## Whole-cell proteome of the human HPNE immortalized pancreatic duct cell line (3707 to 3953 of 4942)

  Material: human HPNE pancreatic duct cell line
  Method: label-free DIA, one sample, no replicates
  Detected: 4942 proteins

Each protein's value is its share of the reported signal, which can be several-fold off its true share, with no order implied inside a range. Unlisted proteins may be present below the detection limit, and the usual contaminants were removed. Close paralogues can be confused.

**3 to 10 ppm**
ABCB1; ABT1; ACSF3; ACYP1; ADAM17; ADO; AGPAT1; AKAP17A; ALG13; ALG8; AMIGO2; ANAPC1; ANKRD40; ANXA13; ANXA8L1; ARHGAP5; ARHGEF16; ARIH2; ARL2BP; ARMC10; ARSA; ASH2L; ATL2; B3GLCT; BAZ2A; BCKDK.
BCL10; BET1L; BNIP3L; C12orf57; C3orf38; C5orf22; CC2D1A; CCDC12; CCDC43; CCDC93; CCNH; CD99L2; CDC42BPA; CDC42EP1; CETN2; CHEK1; CHST14; CIAO2A; CMC1; COMMD10; COMMD8; COQ6; COQ9; COX14; CPNE2; CPSF4.
CRYZL1; CST3; CTCF; CYP20A1; DAXX; DCAF1; DCAF8; DCAKD; DDX3Y; DHX37; DNAJC1; DNM1; DNPH1; DPF2; DPYSL5; DUSP12; EGLN1; ERCC2; ERCC3; ERMP1; FAM107B; FBXO30; FCF1; FCHO2; FHIP2A; FNBP4.
FOXP1; FSD1; FTSJ1; FUNDC2; GAA; GABPA; GADD45GIP1; GALNT10; GCSH; GDAP1; GEMIN6; GGCX; GINS1; GLE1; GLRX5; GLUL; GNB1L; GNPAT; GPR107; GRB7; GRK2; GSTT1; HACD2; HAGH; HEATR3; HKDC1.
HNMT; HOXB4; HRAS; HSP90AA4P; ICMT; INTS13; INTS3; IRF3; ISY1; KDM2A; KIAA2013; KIF13B; KIF21A; KLHDC4; KTI12; L2HGDH; LRCH3; LSM14B; LY75; MAGEC2; MAX; MBD3; MBOAT1; MBOAT2; MCCC1; MED15.
MED20; MED22; MED23; METTL13; METTL15; MGAT1; MGAT2; MLLT1; MORC3; MORF4L2; MRM3; MRPL30; MSH3; MYD88; NAA30; NAPRT; NAXD; NEDD1; NEMP1; NHSL3; NIPSNAP1; NME4; NR2C2AP; NUDT3; NUF2; NXT1.
ORMDL2; OSTM1; OTUD6B; PAK1; PANK4; PARP9; PEG10; PI4KB; PIH1D1; PIK3C3; PLCB4; PLP2; POGLUT2; POLRMT; POSTN; PPHLN1; PPIL2; PRKG1; PRORP; PROSER2; PSMB10; PTGR2; PTPMT1; PUDP; PVR; RAB22A.
RABEP2; RABGGTA; RAD1; RAPH1; RCC1L; RFTN1; RINT1; RIOK2; RPIA; RPP38; RPS19BP1; SAP130; SBNO1; SCAF11; SCARB1; SEC11C; SH2D4A; SHOC2; SLC16A7; SLC35F2; SLC44A1; SLC9A1; SLX9; SMN1; SNAP29; SNF8.
SPAG7; SPC25; SRSF4; STX3; SULT1A4; SVIL; TAF10; TARS2; TBCC; TFB1M; THEM6; TIMM10; TIMM21; TK1; TK2; TMEM41B; TMEM9B; TMF1; TNIP1; TRABD; TRAFD1; TRIM22; TRMT2A; TSC22D1; TSSC4; TTI1.
UPF3B; VAMP5; VASN; VIRMA; VPS50; WDR89; WIZ; WRNIP1; XPO6; ZDHHC5; ZNF148; ZNF384; ZWILCH.